# Niban3 D3Niban apoptosis regulator 3, Mus musculus [D3YZB0]

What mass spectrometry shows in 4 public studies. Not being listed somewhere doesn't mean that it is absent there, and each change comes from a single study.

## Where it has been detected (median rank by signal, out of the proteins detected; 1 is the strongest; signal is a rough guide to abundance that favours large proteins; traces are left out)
- gonadal white adipocytes; no. 3100 of 7600 (1 study)
- B cells; no. 3700 of 7500 (1 study)

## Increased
- LPS and IL-4 (24 h) vs naive — CD19+ B cells sorted from lymph nodes of adult C57BL/6 mice — 10× (n=3)
- anti-CD40 (40 h) vs naive — B cells purified from lymph nodes of adult C57BL/6 mice — 15× (n=3)
- anti-CD40 + IL-4 (40 h) vs naive — B cells purified from lymph nodes of adult C57BL/6 mice — 4.6× (n=3)
- anti-IgM (40 h) vs naive — B cells purified from lymph nodes of adult C57BL/6 mice — 33× (n=3)
- anti-IgM + anti-CD40 (40 h) vs naive — B cells purified from lymph nodes of adult C57BL/6 mice — 35× (n=3); this study has 2 more such comparisons

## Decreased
- TLR9 ligand added vs none, in wild-type B cells stimulated with anti-IgM and anti-CD40 — splenic CD23+ B cells from mice, purified and stimulated in vitro — 1.6× (n=4)
- TLR9 ligand added vs none, in Rock1 knockout B cells stimulated with anti-IgM and anti-CD40 — splenic CD23+ B cells from mice, purified and stimulated in vitro — 1.4× (n=4)
- adenine-induced chronic kidney disease vs control diet, both vehicle-treated — tibial bone marrow of adult male C57BL/6JCrl mice — 1.6× (n=5)